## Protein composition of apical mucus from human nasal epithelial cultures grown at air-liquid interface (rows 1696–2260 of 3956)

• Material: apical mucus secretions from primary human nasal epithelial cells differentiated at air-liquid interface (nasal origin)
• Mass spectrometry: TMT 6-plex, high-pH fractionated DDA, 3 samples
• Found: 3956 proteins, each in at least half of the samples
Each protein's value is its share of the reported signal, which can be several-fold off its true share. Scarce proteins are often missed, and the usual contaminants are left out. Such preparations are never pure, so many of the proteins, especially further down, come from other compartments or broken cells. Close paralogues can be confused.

gene	protein	share (ppm)
CZIB	CXXC motif containing zinc binding protein	28
SLC25A1	Tricarboxylate transport protein, mitochondrial	28
SHANK2	SH3 and multiple ankyrin repeat domains protein 2	28
CDH2	Cadherin-2	28
LOC784932	Serpin domain-containing protein	28
RAB9A	Ras-related protein Rab-9A	28
BCR	Breakpoint cluster region protein	28
LTBP1	Latent-transforming growth factor beta-binding protein 1	28
PDHB	Pyruvate dehydrogenase E1 component subunit beta, mitochondrial	28
DENR	Density-regulated protein	28
H1-10	Histone H1.10	28
LYPLAL1	Lysophospholipase-like protein 1	28
SDHB	Succinate dehydrogenase [ubiquinone] iron-sulfur subunit, mitochondrial	27
GULP1	PTB domain-containing engulfment adapter protein 1	27
ECI1	Enoyl-CoA delta isomerase 1, mitochondrial	27
NAP1L4	Nucleosome assembly protein 1-like 4	27
RHCG	Ammonium transporter Rh type C	27
PHLDA3	Pleckstrin homology-like domain family A member 3	27
ROCK1	Rho-associated protein kinase 1	27
MINK1	Misshapen-like kinase 1	27
HGS	Hepatocyte growth factor-regulated tyrosine kinase substrate	27
CA13	Carbonic anhydrase 13	27
PIR	Pirin	27
ME2	NAD-dependent malic enzyme, mitochondrial	27
DDX46	Probable ATP-dependent RNA helicase DDX46	27
COL5A1	Collagen alpha-1(V) chain	27
HOMER1	Homer protein homolog 1	27
MAT2B	Methionine adenosyltransferase 2 subunit beta	27
HK2	Hexokinase-2	27
RPL37A	Large ribosomal subunit protein eL43	27
TPMT	Thiopurine S-methyltransferase	27
SUCLG1	Succinate--CoA ligase [ADP/GDP-forming] subunit alpha, mitochondrial	27
IFI16	Gamma-interferon-inducible protein 16	27
RPS12	Small ribosomal subunit protein eS12	27
ACAD9	Complex I assembly factor ACAD9, mitochondrial	27
ITPA	Inosine triphosphate pyrophosphatase	27
GMPPB	Mannose-1-phosphate guanylyltransferase catalytic subunit beta	27
SORL1	Sortilin-related receptor	27
DUSP23	Dual specificity protein phosphatase 23	27
SEPTIN6	Septin-6	27
RAB3GAP2	Rab3 GTPase-activating protein non-catalytic subunit	27
SERPINA5	Plasma serine protease inhibitor	27
OSMR	Oncostatin-M-specific receptor subunit beta	27
MEGF8	Multiple epidermal growth factor-like domains protein 8	27
STXBP3	Syntaxin-binding protein 3	27
DSG3	Desmoglein-3	26
RPL32	Large ribosomal subunit protein eL32	26
PSMD9	26S proteasome non-ATPase regulatory subunit 9	26
SLC11A2	Natural resistance-associated macrophage protein 2	26
BZW2	eIF5-mimic protein 1	26
C1GALT1C1	C1GALT1-specific chaperone 1	26
RPN2	Dolichyl-diphosphooligosaccharide--protein glycosyltransferase subunit 2	26
IDO1	Indoleamine 2,3-dioxygenase 1	26
HACD3	Very-long-chain (3R)-3-hydroxyacyl-CoA dehydratase 3	26
CNOT1	CCR4-NOT transcription complex subunit 1	26
SRGAP1	SLIT-ROBO Rho GTPase-activating protein 1	26
CAMK1D	Calcium/calmodulin-dependent protein kinase type 1D	26
MOB2	MOB kinase activator 2	26
TXNRD2	Thioredoxin reductase 2, mitochondrial	26
OCIAD2	OCIA domain-containing protein 2	26
LSM6	U6 snRNA-associated Sm-like protein LSm6	26
CDCP1	CUB domain-containing protein 1	26
COL6A1	Collagen alpha-1(VI) chain	26
INPP5A	Inositol polyphosphate-5-phosphatase A	26
ARFIP1	Arfaptin-1	26
FUBP3	Far upstream element-binding protein 3	26
CNTNAP3	Contactin-associated protein-like 3	26
POMGNT1	Protein O-linked-mannose beta-1,2-N-acetylglucosaminyltransferase 1	26
EIF4G2	Eukaryotic translation initiation factor 4 gamma 2	26
RPL27A	Large ribosomal subunit protein uL15	26
VBP1	Prefoldin subunit 3	26
ESYT1	Extended synaptotagmin-1	26
MAP2K3	Dual specificity mitogen-activated protein kinase kinase 3	26
GALK1	Galactokinase	26
CSRP1	Cysteine and glycine-rich protein 1	26
AIDA	Axin interactor, dorsalization-associated protein	25
NFKB2	Nuclear factor NF-kappa-B p100 subunit	25
P4HA1	Prolyl 4-hydroxylase subunit alpha-1	25
WDR44	WD repeat-containing protein 44	25
PXN	Paxillin	25
DPYSL3	Dihydropyrimidinase-related protein 3	25
PMFBP1	Polyamine-modulated factor 1-binding protein 1	25
RTN4	Reticulon-4	25
RBBP9	Serine hydrolase RBBP9	25
SF3B2	Splicing factor 3B subunit 2	25
DPP9	Dipeptidyl peptidase 9	25
NUP93	Nuclear pore complex protein Nup93	25
PLPBP	Pyridoxal phosphate homeostasis protein	25
SCFD1	Sec1 family domain-containing protein 1	25
EIF4G3	Eukaryotic translation initiation factor 4 gamma 3	25
SGPL1	Sphingosine-1-phosphate lyase 1	25
ABCF3	ATP-binding cassette sub-family F member 3	25
TCIRG1	V-type proton ATPase 116 kDa subunit a 3	25
PBDC1	Protein PBDC1	25
B4GAT1	Beta-1,4-glucuronyltransferase 1	25
DPYSL2	Dihydropyrimidinase-related protein 2	25
SRGAP2	SLIT-ROBO Rho GTPase-activating protein 2	25
PRMT5	Protein arginine N-methyltransferase 5	25
ATP2B4	Plasma membrane calcium-transporting ATPase 4	25
FAM107B	Protein FAM107B	25
PCDHA4	Protocadherin alpha-4	25
EIF3I	Eukaryotic translation initiation factor 3 subunit I	25
PPP6C	Serine/threonine-protein phosphatase 6 catalytic subunit	25
RPA1	Replication protein A 70 kDa DNA-binding subunit	25
CUL4B	Cullin-4B	25
NASP	Nuclear autoantigenic sperm protein	25
HMGCL	Hydroxymethylglutaryl-CoA lyase, mitochondrial	25
ADAM28	Disintegrin and metalloproteinase domain-containing protein 28	25
KLK6	Kallikrein-6	25
TRIM47	E3 ubiquitin-protein ligase TRIM47	25
SNX18	Sorting nexin-18	24
PLCD3	1-phosphatidylinositol 4,5-bisphosphate phosphodiesterase delta-3	24
ADAR	Double-stranded RNA-specific adenosine deaminase	24
CYCS	Cytochrome c	24
SPOCK2	Testican-2	24
TYK2	Non-receptor tyrosine-protein kinase TYK2	24
IGSF8	Immunoglobulin superfamily member 8	24
FXR1	RNA-binding protein FXR1	24
ATP5PD	ATP synthase peripheral stalk subunit d, mitochondrial	24
SAFB	Scaffold attachment factor B1	24
WDR82	WD repeat-containing protein 82	24
ADAMTSL3	ADAMTS-like protein 3	24
COX5A	Cytochrome c oxidase subunit 5A, mitochondrial	24
SLC16A3	Monocarboxylate transporter 4	24
RPL37	Large ribosomal subunit protein eL37	24
MMP3	Stromelysin-1	24
NHLRC2	NHL repeat-containing protein 2	24
DLGAP4	Disks large-associated protein 4	24
TMEM43	Transmembrane protein 43	24
MST1R	Macrophage-stimulating protein receptor	24
GSK3A	Glycogen synthase kinase-3 alpha	24
SRGAP3	SLIT-ROBO Rho GTPase-activating protein 3	24
NCK1	SH2/SH3 adapter protein NCK1	24
CEACAM7	Cell adhesion molecule CEACAM7	24
RCN2	Reticulocalbin-2	24
BPNT2	Golgi-resident adenosine 3',5'-bisphosphate 3'-phosphatase	24
SRP9	Signal recognition particle 9 kDa protein	24
IDI1	Isopentenyl-diphosphate Delta-isomerase 1	24
ACADSB	Short/branched chain specific acyl-CoA dehydrogenase, mitochondrial	24
VWA1	von Willebrand factor A domain-containing protein 1	24
NMT1	Glycylpeptide N-tetradecanoyltransferase 1	24
CYB5A	Cytochrome b5	23
SMPD1	Sphingomyelin phosphodiesterase	23
B3GALT5	Beta-1,3-galactosyltransferase 5	23
STC1	Stanniocalcin-1	23
OAS2	2'-5'-oligoadenylate synthase 2	23
SF3B1	Splicing factor 3B subunit 1	23
PKP1	Plakophilin-1	23
ECHDC1	Ethylmalonyl-CoA decarboxylase	23
TRAM1	Translocating chain-associated membrane protein 1	23
TTLL12	Tubulin--tyrosine ligase-like protein 12	23
PCBD1	Pterin-4-alpha-carbinolamine dehydratase	23
PDXDC1	Pyridoxal-dependent decarboxylase domain-containing protein 1	23
IRGQ	Immunity-related GTPase family Q protein	23
TLR3	Toll-like receptor 3	23
ADSS1	Adenylosuccinate synthetase isozyme 1	23
KIF13B	Kinesin-like protein KIF13B	23
DGKA	Diacylglycerol kinase alpha	23
WBP2	WW domain-binding protein 2	23
EPHB4	Ephrin type-B receptor 4	23
SUB1	Activated RNA polymerase II transcriptional coactivator p15	23
SNRPD2	Small nuclear ribonucleoprotein Sm D2	23
UBE2H	Ubiquitin-conjugating enzyme E2 H	23
DNPH1	5-hydroxymethyl-dUMP N-hydrolase	23
SRRT	Serrate RNA effector molecule homolog	23
MVD	Diphosphomevalonate decarboxylase	23
DCUN1D1	DCN1-like protein 1	23
MPST	3-mercaptopyruvate sulfurtransferase	23
FARSA	Phenylalanine--tRNA ligase alpha subunit	23
CISD1	CDGSH iron-sulfur domain-containing protein 1	23
UQCRFS1P1	Putative cytochrome b-c1 complex subunit Rieske-like protein 1	23
PCDHGC3	Protocadherin gamma-C3	23
CIBAR2	CBY1-interacting BAR domain-containing protein 2	22
GCNT2	N-acetyllactosaminide beta-1,6-N-acetylglucosaminyl-transferase	22
GOLGA3	Golgin subfamily A member 3	22
ITPR3	Inositol 1,4,5-trisphosphate-gated calcium channel ITPR3	22
SLC25A11	Mitochondrial 2-oxoglutarate/malate carrier protein	22
EPS15L1	Epidermal growth factor receptor substrate 15-like 1	22
FERMT2	Fermitin family homolog 2	22
OPLAH	5-oxoprolinase	22
NDUFS3	NADH dehydrogenase [ubiquinone] iron-sulfur protein 3, mitochondrial	22
ARPC5L	Actin-related protein 2/3 complex subunit 5-like protein	22
RANBP2	E3 SUMO-protein ligase RanBP2	22
FLT1	Vascular endothelial growth factor receptor 1	22
MB	Myoglobin	22
RPS17	Small ribosomal subunit protein eS17	22
FAS	Tumor necrosis factor receptor superfamily member 6	22
CAVIN1	Caveolae-associated protein 1	22
EIF5	Eukaryotic translation initiation factor 5	22
FAM3D	Protein FAM3D	22
EXOC8	Exocyst complex component 8	22
CELSR1	Cadherin EGF LAG seven-pass G-type receptor 1	22
DLAT	Dihydrolipoyllysine-residue acetyltransferase component of pyruvate dehydrogenase complex, mitochondrial	22
ANTXR1	Anthrax toxin receptor 1	22
OPA1	Dynamin-like GTPase OPA1, mitochondrial	22
UBA3	NEDD8-activating enzyme E1 catalytic subunit	22
NOP58	Nucleolar protein 58	22
MYADM	Myeloid-associated differentiation marker	22
SNRPGP15	Putative small nuclear ribonucleoprotein G-like protein 15	22
UBXN1	UBX domain-containing protein 1	22
SORBS2	Sorbin and SH3 domain-containing protein 2	22
CX3CL1	Fractalkine	22
MYO10	Unconventional myosin-X	22
ABCA13	ATP-binding cassette sub-family A member 13	22
MX2	Interferon-induced GTP-binding protein Mx2	22
GLT8D1	Glycosyltransferase 8 domain-containing protein 1	22
G3BP2	Ras GTPase-activating protein-binding protein 2	22
TRIP6	Thyroid receptor-interacting protein 6	21
PLD3	5'-3' exonuclease PLD3	21
EIF4E	Eukaryotic translation initiation factor 4E	21
CARM1	Histone-arginine methyltransferase CARM1	21
MUC20	Mucin-20	21
IFIT1	Antiviral innate immune response effector IFIT1	21
LRRC57	Leucine-rich repeat-containing protein 57	21
CDH11	Cadherin-11	21
RPL36A	Large ribosomal subunit protein eL42	21
EIF3J	Eukaryotic translation initiation factor 3 subunit J	21
DCTN3	Dynactin subunit 3	21
HLA-DMB	HLA class II histocompatibility antigen, DM beta chain	21
SLC25A12	Electrogenic aspartate/glutamate antiporter SLC25A12, mitochondrial	21
CA2	Carbonic anhydrase 2	21
ERGIC1	Endoplasmic reticulum-Golgi intermediate compartment protein 1	21
GTF2I	General transcription factor II-I	21
SEMA5A	Semaphorin-5A	21
TRIM25	E3 ubiquitin/ISG15 ligase TRIM25	21
PLXNA1	Plexin-A1	21
RANGAP1	Ran GTPase-activating protein 1	21
CCDC93	Coiled-coil domain-containing protein 93	21
PRPS1	Ribose-phosphate pyrophosphokinase 1	21
ENAH	Protein enabled homolog	21
PTPRB	Receptor-type tyrosine-protein phosphatase beta	21
ALDH3A2	Aldehyde dehydrogenase family 3 member A2	20
EXOC3	Exocyst complex component 3	20
COPS2	COP9 signalosome complex subunit 2	20
PGCKA1	PDCD10 and GCKIII kinases-associated protein 1	20
ACSF2	Medium-chain acyl-CoA ligase ACSF2, mitochondrial	20
EXOC7	Exocyst complex component 7	20
ISYNA1	Inositol-3-phosphate synthase 1	20
ACTR10	Actin-related protein 10	20
CUL4A	Cullin-4A	20
ATP6AP1	V-type proton ATPase subunit S1	20
GLCE	D-glucuronyl C5-epimerase	20
CTPS1	CTP synthase 1	20
RRM2B	Ribonucleoside-diphosphate reductase subunit M2 B	20
EPCAM	Epithelial cell adhesion molecule	20
HLA-F	HLA class I histocompatibility antigen, alpha chain F	20
ENTPD3	Ectonucleoside triphosphate diphosphohydrolase 3	20
EIF3G	Eukaryotic translation initiation factor 3 subunit G	20
ITGA5	Integrin alpha-5	20
SPR	Sepiapterin reductase	20
ARL6IP5	PRA1 family protein 3	20
KPNA4	Importin subunit alpha-3	20
ARHGEF37	Rho guanine nucleotide exchange factor 37	20
HDGFL3	Hepatoma-derived growth factor-related protein 3	20
COL18A1	Collagen alpha-1(XVIII) chain	20
ALAD	Delta-aminolevulinic acid dehydratase	20
NIPSNAP2	Protein NipSnap homolog 2	20
BAX	Apoptosis regulator BAX	20
COL1A1	Collagen alpha-1(I) chain	20
SYTL4	Synaptotagmin-like protein 4	20
IFT27	Intraflagellar transport protein 27 homolog	20
CRKL	Crk-like protein	20
TTC9	Tetratricopeptide repeat protein 9A	20
CPT2	Carnitine O-palmitoyltransferase 2, mitochondrial	20
SUPT16H	FACT complex subunit SPT16	20
LRRC47	Leucine-rich repeat-containing protein 47	20
ICAM5	Intercellular adhesion molecule 5	20
CRIP1	Cysteine-rich protein 1	20
CHI3L1	Chitinase-3-like protein 1	20
FOLR1	Folate receptor alpha	20
ATP5PB	ATP synthase peripheral stalk subunit b, mitochondrial	20
APMAP	Adipocyte plasma membrane-associated protein	20
CORO7	Coronin-7	20
USP7	Ubiquitin carboxyl-terminal hydrolase 7	20
SFXN1	Sideroflexin-1	20
SMAD1	Mothers against decapentaplegic homolog 1	19
CSF1	Macrophage colony-stimulating factor 1	19
GAPVD1	GTPase-activating protein and VPS9 domain-containing protein 1	19
NIPSNAP1	Protein NipSnap homolog 1	19
RALGAPB	Ral GTPase-activating protein subunit beta	19
MPV17	Mitochondrial inner membrane protein Mpv17	19
SUMO3	Small ubiquitin-related modifier 3	19
PSMD4	26S proteasome non-ATPase regulatory subunit 4	19
NCLN	BOS complex subunit NCLN	19
PRPS2	Ribose-phosphate pyrophosphokinase 2	19
LRPAP1	Alpha-2-macroglobulin receptor-associated protein	19
PLSCR3	Phospholipid scramblase 3	19
SNF8	Vacuolar-sorting protein SNF8	19
TIGAR	Fructose-2,6-bisphosphatase TIGAR	19
CXCL6	C-X-C motif chemokine 6	19
SMAD5	Mothers against decapentaplegic homolog 5	19
INPP4B	Inositol polyphosphate 4-phosphatase type II	19
TSKU	Tsukushi	19
TRIOBP	TRIO and F-actin-binding protein	19
GMPS	GMP synthase [glutamine-hydrolyzing]	19
NBEAL2	Neurobeachin-like protein 2	19
CCNY	Cyclin-Y	19
COPS3	COP9 signalosome complex subunit 3	19
ARPIN	Arpin	19
EXOC5	Exocyst complex component 5	19
IFIT3	Interferon-induced protein with tetratricopeptide repeats 3	19
TIPRL	TIP41-like protein	19
MICALL1	MICAL-like protein 1	19
GPX2	Glutathione peroxidase 2	19
SMARCC2	SWI/SNF complex subunit SMARCC2	19
SUMO1	Small ubiquitin-related modifier 1	19
ENOPH1	Enolase-phosphatase E1	19
MVB12A	Multivesicular body subunit 12A	19
UBXN6	UBX domain-containing protein 6	19
MPRIP	Myosin phosphatase Rho-interacting protein	19
OAT	Ornithine aminotransferase, mitochondrial	19
DDX42	ATP-dependent RNA helicase DDX42	19
VAMP8	Vesicle-associated membrane protein 8	19
PMPCB	Mitochondrial-processing peptidase subunit beta	19
SRP54	Signal recognition particle subunit SRP54	19
NAXE	NAD(P)H-hydrate epimerase	19
SLC15A1	Solute carrier family 15 member 1	19
HSD17B10	3-hydroxyacyl-CoA dehydrogenase type-2	19
DKK3	Dickkopf-related protein 3	19
RRAD	GTP-binding protein RAD	19
CBX1	Chromobox protein homolog 1	19
DIABLO	Diablo IAP-binding mitochondrial protein	19
TXNL1	Thioredoxin-like protein 1	19
CKAP5	Cytoskeleton-associated protein 5	19
CPNE1	Copine-1	19
MAP4K4	Mitogen-activated protein kinase kinase kinase kinase 4	19
ANGPTL4	Angiopoietin-related protein 4	19
NIF3L1	NIF3-like protein 1	19
DAP	Death-associated protein 1	19
SUMF2	Inactive C-alpha-formylglycine-generating enzyme 2	19
GK	Glycerol kinase	19
SLC2A1	Solute carrier family 2, facilitated glucose transporter member 1	19
PDLIM4	PDZ and LIM domain protein 4	19
TBL1XR1	F-box-like/WD repeat-containing protein TBL1XR1	18
VASN	Vasorin	18
RUFY1	RUN and FYVE domain-containing protein 1	18
LPP	Lipoma-preferred partner	18
CCM2	Cerebral cavernous malformations 2 protein	18
MICA	MHC class I polypeptide-related sequence A	18
SPARC	SPARC	18
ALDH18A1	Delta-1-pyrroline-5-carboxylate synthase	18
EXOC1	Exocyst complex component 1	18
MAP1S	Microtubule-associated protein 1S	18
SNRPD1	Small nuclear ribonucleoprotein Sm D1	18
XDH	Xanthine dehydrogenase/oxidase	18
ATP6V1H	V-type proton ATPase subunit H	18
NSUN2	RNA cytosine C(5)-methyltransferase NSUN2	18
OLFML2A	Olfactomedin-like protein 2A	18
MYO5A	Unconventional myosin-Va	18
RALY	RNA-binding protein Raly	18
PPP2R2D	Serine/threonine-protein phosphatase 2A 55 kDa regulatory subunit B delta isoform	18
AP1S1	AP-1 complex subunit sigma-1A	18
FURIN	Furin	18
RNASET2	Ribonuclease T2	18
TIAL1	Nucleolysin TIAR	18
CHID1	Chitinase domain-containing protein 1	18
PI4KA	Phosphatidylinositol 4-kinase alpha	18
ANKRD13A	Ankyrin repeat domain-containing protein 13A	18
HDHD2	Haloacid dehalogenase-like hydrolase domain-containing protein 2	18
PRKCI	Protein kinase C iota type	18
PTGR2	Prostaglandin reductase 2	18
HIBADH	3-hydroxyisobutyrate dehydrogenase, mitochondrial	18
RAB23	Ras-related protein Rab-23	18
MAPK9	Mitogen-activated protein kinase 9	18
SF3A1	Splicing factor 3A subunit 1	18
MATN2	Matrilin-2	18
DYNC1LI1	Cytoplasmic dynein 1 light intermediate chain 1	18
MTA2	Metastasis-associated protein MTA2	18
PCDHA12	Protocadherin alpha-12	18
CHST9	Carbohydrate sulfotransferase 9	18
NPNT	Nephronectin	18
SERPINI1	Neuroserpin	18
APOL2	Apolipoprotein L2	18
MPP7	MAGUK p55 subfamily member 7	18
STAT6	Signal transducer and activator of transcription 6	18
KPNA3	Importin subunit alpha-4	18
LCMT1	Leucine carboxyl methyltransferase 1	18
RFTN1	Raftlin	17
MCCC2	Methylcrotonoyl-CoA carboxylase beta chain, mitochondrial	17
NPLOC4	Nuclear protein localization protein 4 homolog	17
SSR4	Translocon-associated protein subunit delta	17
ERICH3	Glutamate-rich protein 3	17
NRCAM	Neuronal cell adhesion molecule	17
CAD	Multifunctional protein CAD	17
STS	Steryl-sulfatase	17
TFPI	Tissue factor pathway inhibitor	17
AK4	Adenylate kinase 4, mitochondrial	17
ROCK2	Rho-associated protein kinase 2	17
EDF1	Endothelial differentiation-related factor 1	17
PI4K2A	Phosphatidylinositol 4-kinase type 2-alpha	17
AACS	Acetoacetyl-CoA synthetase	17
CTBP1	C-terminal-binding protein 1	17
EWSR1	RNA-binding protein EWS	17
NEBL	Nebulette	17
SH3GLB1	Endophilin-B1	17
MT-CO2	Cytochrome c oxidase subunit 2	17
TLR5	Toll-like receptor 5	17
NADSYN1	Glutamine-dependent NAD(+) synthetase	17
CES2	Cocaine esterase	17
TMPRSS4	Transmembrane protease serine 4	17
TTC1	Tetratricopeptide repeat protein 1	17
DNAH5	Dynein axonemal heavy chain 5	17
BST2	Bone marrow stromal antigen 2	17
GBF1	Golgi-specific brefeldin A-resistance guanine nucleotide exchange factor 1	17
JAG1	Protein jagged-1	17
GLRX	Glutaredoxin-1	17
GNG10	Guanine nucleotide-binding protein G(I)/G(S)/G(O) subunit gamma-10	17
RAB21	Ras-related protein Rab-21	17
AP3D1	AP-3 complex subunit delta-1	17
PEF1	Peflin	17
CMIP	C-Maf-inducing protein	17
DDI2	Protein DDI1 homolog 2	17
SPAG1	Sperm-associated antigen 1	17
PITHD1	PITH domain-containing protein 1	17
DNAH9	Dynein axonemal heavy chain 9	17
KYAT1	Kynurenine--oxoglutarate transaminase 1	17
LDLRAP1	Low density lipoprotein receptor adapter protein 1	17
F1MLW7	Ig-like domain-containing protein	17
DKC1	H/ACA ribonucleoprotein complex subunit DKC1	17
TPD52L2	Tumor protein D54	17
PC	Pyruvate carboxylase, mitochondrial	17
RAB34	Ras-related protein Rab-34	17
ENTPD6	Ectonucleoside triphosphate diphosphohydrolase 6	17
SKIC8	Superkiller complex protein 8	17
NSDHL	Sterol-4-alpha-carboxylate 3-dehydrogenase, decarboxylating	17
G3BP1	Ras GTPase-activating protein-binding protein 1	17
PSMD10	26S proteasome non-ATPase regulatory subunit 10	17
SSRP1	FACT complex subunit SSRP1	17
PLIN2	Perilipin-2	17
OAF	Out at first protein homolog	17
RABGAP1	Rab GTPase-activating protein 1	17
UROD	Uroporphyrinogen decarboxylase	17
MAN1A2	Mannosyl-oligosaccharide 1,2-alpha-mannosidase IB	17
PAPSS2	Bifunctional 3'-phosphoadenosine 5'-phosphosulfate synthase 2	17
ACAP2	Arf-GAP with coiled-coil, ANK repeat and PH domain-containing protein 2	17
PPME1	Protein phosphatase methylesterase 1	17
SMIM5	Small integral membrane protein 5	17
SACM1L	Phosphatidylinositol-3-phosphatase SAC1	17
CASP3	Caspase-3	16
SF3B4	Splicing factor 3B subunit 4	16
ADI1	Acireductone dioxygenase	16
RPS27	Small ribosomal subunit protein eS27	16
ENDOD1	Endonuclease domain-containing 1 protein	16
TARDBP	TAR DNA-binding protein 43	16
DKK1	Dickkopf-related protein 1	16
RPS28	Small ribosomal subunit protein eS28	16
DDX19A	ATP-dependent RNA helicase DDX19A	16
GAK	Cyclin-G-associated kinase	16
RAD50	DNA repair protein RAD50	16
TRNT1	CCA tRNA nucleotidyltransferase 1, mitochondrial	16
GOLGA4	Golgin subfamily A member 4	16
FMR1	Fragile X messenger ribonucleoprotein 1	16
LZTFL1	Leucine zipper transcription factor-like protein 1	16
GMFB	Glia maturation factor beta	16
SUPT5H	Transcription elongation factor SPT5	16
ADAM15	Disintegrin and metalloproteinase domain-containing protein 15	16
EIF3F	Eukaryotic translation initiation factor 3 subunit F	16
TAX1BP3	Tax1-binding protein 3	16
PDCD4	Programmed cell death protein 4	16
LLGL2	LLGL scribble cell polarity complex component 2	16
C11orf54	Ester hydrolase C11orf54	16
ACAT1	Acetyl-CoA acetyltransferase, mitochondrial	16
RECQL	ATP-dependent DNA helicase Q1	16
STX7	Syntaxin-7	16
GAS6	Growth arrest-specific protein 6	16
OS9	Protein OS-9	16
PIN4	Peptidyl-prolyl cis-trans isomerase NIMA-interacting 4	16
SLC26A4	Pendrin	16
C16orf89	UPF0764 protein C16orf89	16
FAH	Fumarylacetoacetase	16
EIF2AK2	Interferon-induced, double-stranded RNA-activated protein kinase	16
KPNA6	Importin subunit alpha-7	16
ATG3	Ubiquitin-like-conjugating enzyme ATG3	16
NECAP2	Adaptin ear-binding coat-associated protein 2	16
SHC1	SHC-transforming protein 1	16
DBT	Lipoamide acyltransferase component of branched-chain alpha-keto acid dehydrogenase complex, mitochondrial	16
PRKAR2B	cAMP-dependent protein kinase type II-beta regulatory subunit	16
ATP1B3	Sodium/potassium-transporting ATPase subunit beta-3	16
ALDH4A1	Delta-1-pyrroline-5-carboxylate dehydrogenase, mitochondrial	16
ERMP1	Endoplasmic reticulum metallopeptidase 1	16
OGT	UDP-N-acetylglucosamine--peptide N-acetylglucosaminyltransferase 110 kDa subunit	16
AKT1	RAC-alpha serine/threonine-protein kinase	16
NUDT21	Cleavage and polyadenylation specificity factor subunit 5	16
HDAC2	Histone deacetylase 2	15
UBQLN1	Ubiquilin-1	15
LAMP2	Lysosome-associated membrane glycoprotein 2	15
KLC2	Kinesin light chain 2	15
KHDRBS1	KH domain-containing, RNA-binding, signal transduction-associated protein 1	15
EMC1	ER membrane protein complex subunit 1	15
ACOT9	Acyl-coenzyme A thioesterase 9, mitochondrial	15
CD58	Lymphocyte function-associated antigen 3	15
GAR1	H/ACA ribonucleoprotein complex subunit 1	15
LYZ	Lysozyme C	15
CRYM	Ketimine reductase mu-crystallin	15
A0A3Q1MG12	LIM zinc-binding domain-containing protein	15
GSK3B	Glycogen synthase kinase-3 beta	15
MPI	Mannose-6-phosphate isomerase	15
COL5A2	Collagen alpha-2(V) chain	15
COPE	Coatomer subunit epsilon	15
ANOS1	Anosmin-1	15
LETM1	Mitochondrial proton/calcium exchanger protein	15
CELF1	CUGBP Elav-like family member 1	15
EXOC4	Exocyst complex component 4	15
USP15	Ubiquitin carboxyl-terminal hydrolase 15	15
EIF6	Eukaryotic translation initiation factor 6	15
DNAJC13	DnaJ homolog subfamily C member 13	15
AIMP2	Aminoacyl tRNA synthase complex-interacting multifunctional protein 2	15
RPS21	Small ribosomal subunit protein eS21	15
COBL	Protein cordon-bleu	15
H6PD	GDH/6PGL endoplasmic bifunctional protein	15
KALRN	Kalirin	15
MTOR	Serine/threonine-protein kinase mTOR	15
ARFGAP2	ADP-ribosylation factor GTPase-activating protein 2	15
PDLIM7	PDZ and LIM domain protein 7	15
RAB3GAP1	Rab3 GTPase-activating protein catalytic subunit	15
NDUFV1	NADH dehydrogenase [ubiquinone] flavoprotein 1, mitochondrial	15
PCNP	PEST proteolytic signal-containing nuclear protein	15
ATP5F1E	ATP synthase F(1) complex subunit epsilon, mitochondrial	15
DPYD	Dihydropyrimidine dehydrogenase [NADP(+)]	15
SEC22B	Vesicle-trafficking protein SEC22b	15
KYNU	Kynureninase	15
GTF2F2	General transcription factor IIF subunit 2	15
ACSL3	Fatty acid CoA ligase Acsl3	15
DDX6	Probable ATP-dependent RNA helicase DDX6	15
HSD17B2	17-beta-hydroxysteroid dehydrogenase type 2	15
AASDHPPT	L-aminoadipate-semialdehyde dehydrogenase-phosphopantetheinyl transferase	15
IAH1	Isoamyl acetate-hydrolyzing esterase 1 homolog	15
MARCKSL1	MARCKS-related protein	15
SEC61A1	Protein transport protein Sec61 subunit alpha isoform 1	15
PLD2	Phospholipase D2	15
ARFGAP3	ADP-ribosylation factor GTPase-activating protein 3	15
UBE2Q1	Ubiquitin-conjugating enzyme E2 Q1	15
SKP1	S-phase kinase-associated protein 1	14
DAZAP1	DAZ-associated protein 1	14
SPCS2	Signal peptidase complex subunit 2	14
GNE	Bifunctional UDP-N-acetylglucosamine 2-epimerase/N-acetylmannosamine kinase	14
HMGN1	Non-histone chromosomal protein HMG-14	14
UBFD1	Ubiquitin domain-containing protein UBFD1	14
HIP1R	Huntingtin-interacting protein 1-related protein	14
PSME3	Proteasome activator complex subunit 3	14
TBC1D2	TBC1 domain family member 2A	14
KIAA1217	Sickle tail protein homolog	14
MRI1	Methylthioribose-1-phosphate isomerase	14
TM9SF3	Transmembrane 9 superfamily member 3	14
CRYAB	Alpha-crystallin B chain	14
PTPRU	Receptor-type tyrosine-protein phosphatase U	14
VPS33A	Vacuolar protein sorting-associated protein 33A	14
GALM	Galactose mutarotase	14
HMGA2	High mobility group protein HMGI-C	14
PARD6B	Partitioning defective 6 homolog beta	14
FBP2	Fructose-1,6-bisphosphatase isozyme 2	14
BMP3	Bone morphogenetic protein 3	14
RHOBTB3	Rho-related BTB domain-containing protein 3	14
SIL1	Nucleotide exchange factor SIL1	14
SPART	Spartin	14
TMEM30B	Cell cycle control protein 50B	14
ITGB6	Integrin beta-6	14
SLC13A2	Solute carrier family 13 member 2	14
SEC24D	Protein transport protein Sec24D	14
TNFAIP3	Tumor necrosis factor alpha-induced protein 3	14
MMS19	MMS19 nucleotide excision repair protein homolog	14
ST6GALNAC6	Alpha-N-acetylgalactosaminide alpha-2,6-sialyltransferase 6	14
IKBKB	Inhibitor of nuclear factor kappa-B kinase subunit beta	14
SRM	Spermidine synthase	14
AMIGO2	Amphoterin-induced protein 2	14